# AIFM1, Apoptosis inducing factor mitochondria associated 1, Macaca fascicularis [A0A2K5X6Q3]

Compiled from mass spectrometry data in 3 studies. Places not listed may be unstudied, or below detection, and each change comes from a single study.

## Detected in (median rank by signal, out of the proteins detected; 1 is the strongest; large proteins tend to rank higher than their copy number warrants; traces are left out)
• cerebral cortex — rank 880 of 5300 (1 study)
• spinal cord — rank 1000 of 5200 (1 study)
• sperm — rank 880 of 1500 (1 study)

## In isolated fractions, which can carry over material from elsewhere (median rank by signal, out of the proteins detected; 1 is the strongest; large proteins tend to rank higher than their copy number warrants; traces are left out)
• cerebral cortex, synaptosomes — rank 660 of 7900 (1 study)